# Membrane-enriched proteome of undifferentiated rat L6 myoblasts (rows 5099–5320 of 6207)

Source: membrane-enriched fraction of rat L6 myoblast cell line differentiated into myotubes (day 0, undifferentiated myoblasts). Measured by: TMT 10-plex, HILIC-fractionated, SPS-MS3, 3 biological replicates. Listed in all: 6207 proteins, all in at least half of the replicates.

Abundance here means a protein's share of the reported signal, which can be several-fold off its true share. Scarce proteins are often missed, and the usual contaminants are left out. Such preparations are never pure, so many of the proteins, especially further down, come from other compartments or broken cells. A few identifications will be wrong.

Dynll2: 12 ppm; Jmy: 12 ppm; Tkfc: 12 ppm; Sugp1: 12 ppm; Gabbr1: 12 ppm; Zfp36l1: 12 ppm, found in 2 of 3; Iqsec2: 12 ppm; Smap1: 12 ppm, found in 2 of 3; Atp5f1e: 12 ppm; Usp12: 12 ppm; Arl6: 12 ppm; Kif3c: 12 ppm; Slc10a7: 12 ppm; B3gnt2: 12 ppm, found in 2 of 3; Pms2: 12 ppm; Sp100: 12 ppm.
Cep97: 12 ppm; Hsd11b1: 12 ppm; Tmem159: 12 ppm; Gan: 12 ppm; Uncharacterized protein (A0A0G2JZN4): 12 ppm; Pdcd5: 12 ppm, found in 2 of 3; Sos2: 12 ppm; AABR07028748.1: 12 ppm; Rpp21: 12 ppm, found in 2 of 3; Rdh10: 12 ppm; Dctn6: 12 ppm; Arsk: 12 ppm; Slc41a1: 12 ppm; Elp6: 12 ppm, found in 2 of 3; Hsd17b8: 12 ppm; Vps72: 12 ppm.
Ube2d1: 12 ppm; Commd10: 12 ppm; Scai: 12 ppm; Phc1: 12 ppm, found in 2 of 3; Iws1: 12 ppm; Col2a1: 12 ppm; Cstb: 12 ppm; Acad10: 12 ppm; Tada1: 12 ppm; Snw1: 12 ppm; Hdgfl2: 12 ppm; Igbp1: 12 ppm; Gcdh: 12 ppm; Dopey2: 12 ppm; Bloc1s1: 12 ppm; Rapgef2: 12 ppm.
Ablim1: 12 ppm; Chmp4b: 12 ppm; Nsmce2: 12 ppm; Tcea1: 12 ppm; Uncharacterized protein KIAA0930 homolog (Q4G008): 12 ppm; Ca3: 12 ppm; Ube2q1: 12 ppm; Polr1e: 12 ppm; Cpsf7: 12 ppm; Alkbh1: 12 ppm; Znrf2: 12 ppm; Orc4: 12 ppm; Cdk14: 12 ppm, found in 2 of 3; Phf6: 12 ppm; Pdlim2: 12 ppm, found in 2 of 3; Mri1: 12 ppm.
Hace1: 12 ppm; Ccdc124: 12 ppm; Wdr75: 12 ppm; Ppp2cb: 11 ppm; Bin3: 11 ppm; Rbm17: 11 ppm; Sfxn2: 11 ppm; LOC100912585: 11 ppm, found in 2 of 3; Dmxl2: 11 ppm; Nthl1: 11 ppm; Pard6g: 11 ppm, found in 2 of 3; Arhgap28: 11 ppm, found in 2 of 3; Foxp1: 11 ppm; Elac2: 11 ppm; Sh3bp4: 11 ppm; Tcaf2: 11 ppm.
Ntpcr: 11 ppm; Art1: 11 ppm; Mbd1: 11 ppm; Arl5b: 11 ppm; Sync: 11 ppm; Gtf2h4: 11 ppm; Lsm2: 11 ppm; Tpgs1: 11 ppm; Gne: 11 ppm; Cnksr3: 11 ppm; Asb5: 11 ppm; Cnnm2: 11 ppm; Slc25a35: 11 ppm; Usf2: 11 ppm; Mapkapk2: 11 ppm; Tmem108: 11 ppm.
Scrn3: 11 ppm, found in 2 of 3; Snrnp27: 11 ppm; Dctn4: 11 ppm; Ppip5k2: 11 ppm; Kalrn: 11 ppm; Scaf8: 11 ppm; Isca2: 11 ppm; Snap47: 11 ppm; Crlf3: 11 ppm; Pxylp1: 11 ppm; Sharpin: 11 ppm; Klc4: 11 ppm; Ddx41: 11 ppm; Ift22: 11 ppm; Wtap: 11 ppm; Samhd1: 11 ppm.
Oxnad1: 11 ppm; Chlsn: 11 ppm; Eps8: 11 ppm, found in 2 of 3; Fam160b2: 11 ppm; Mvd: 11 ppm; C2cd5: 11 ppm; Cenpc: 11 ppm; Haus3: 11 ppm; Eri1: 11 ppm, found in 2 of 3; Rplp1: 11 ppm; Kdm5a: 11 ppm; Faah: 11 ppm; Orai2: 11 ppm; Fem1b: 11 ppm; Trim72: 11 ppm; LOC100910755: 11 ppm.
Trappc13: 11 ppm; Pias4: 11 ppm; Aldh4a1: 11 ppm; Iqcb1: 11 ppm; Rit1: 11 ppm, found in 2 of 3; Prkar1b: 11 ppm; Irs1: 11 ppm; Fam126a: 11 ppm; Pola2: 11 ppm; Nr2c2: 11 ppm; Tmem39a: 11 ppm; Hexdc: 11 ppm; Samd1: 11 ppm; Plscr2: 11 ppm; Fbxo10: 11 ppm; Pde4dip: 11 ppm.
Smarcd1: 11 ppm; Gas6: 11 ppm; Stk11: 11 ppm; Rpl30l1: 11 ppm, found in 2 of 3; Dtymk: 11 ppm; Ogn: 11 ppm; Lrrk2: 11 ppm; Cpn1: 11 ppm; Upf2: 11 ppm; Ano5: 11 ppm; Ppp1r37: 11 ppm; NEWGENE_1565481: 11 ppm; Cd2ap: 11 ppm, found in 2 of 3; Ikbkg: 11 ppm; Txnip: 11 ppm; Lmln: 11 ppm, found in 2 of 3.
Ddx58: 11 ppm; Josd2: 11 ppm; Malsu1: 11 ppm; Rnpc3: 11 ppm; Commd6: 11 ppm; Ccdc97: 11 ppm; Arpp19: 11 ppm; Snf8: 10 ppm; Gigyf2: 10 ppm; LOC103692976: 10 ppm; Acp6: 10 ppm; Dnajc28: 10 ppm; Adat3: 10 ppm; Mad2l1: 10 ppm; Zdhhc18: 10 ppm; Brap: 10 ppm.
Rtn4ip1: 10 ppm, found in 2 of 3; Card9: 10 ppm; Tcf4: 10 ppm; Gnb1l: 10 ppm; Ccbl1: 10 ppm; Akt1s1: 10 ppm; Ndrg4: 10 ppm; Camk2a: 10 ppm; Fbxl8: 10 ppm, found in 2 of 3; RGD1311703: 10 ppm, found in 2 of 3; Mrps2: 10 ppm; Zfp598: 10 ppm; Rhod: 10 ppm; Osbpl11: 10 ppm; Syde1: 10 ppm; Diaph3: 10 ppm, found in 2 of 3.
Ireb2: 10 ppm; Ncor2: 10 ppm; Ube2d3: 10 ppm; Tmem64: 10 ppm; Hmmr: 10 ppm, found in 2 of 3; Fam136a: 10 ppm, found in 2 of 3; Upf3b: 10 ppm; Bop1: 10 ppm; Aamp: 10 ppm; Tm7sf2: 10 ppm; Fam174a: 10 ppm; Ube2v2: 10 ppm; Eva1b: 10 ppm; Kri1: 10 ppm; Efcab7: 10 ppm; Tubgcp4: 10 ppm.
Mroh1: 10 ppm; Nacc2: 10 ppm; Sec22a: 10 ppm; GLTP: 9.9 ppm; Mlxip: 9.9 ppm; Zfp330: 9.9 ppm; Ubr7: 9.9 ppm; Psen2: 9.9 ppm; Rbm15b: 9.9 ppm; Qrich1: 9.9 ppm; Tdrd7: 9.8 ppm; Tdp2: 9.8 ppm; Chaf1a: 9.8 ppm; Naa40: 9.8 ppm.